**ATPase (PP_2032) in Pseudomonas putida [Q88LA3]**

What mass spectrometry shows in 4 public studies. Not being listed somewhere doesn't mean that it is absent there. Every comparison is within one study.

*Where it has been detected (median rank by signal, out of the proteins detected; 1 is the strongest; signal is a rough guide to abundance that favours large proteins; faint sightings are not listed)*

  cultured cells [no. 1700 of 2600 (3 studies, 1300 to 2100)]

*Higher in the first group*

  Pseudomonas putida KT2440 engineered strain 2595; 48 h vs 8 h in deepwell plates: 1.6× (n=3)

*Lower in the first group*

  Pseudomonas putida KT2440 cells; 50 uM PQQ vs DMSO, start-phase culture: 1.8× (n=4)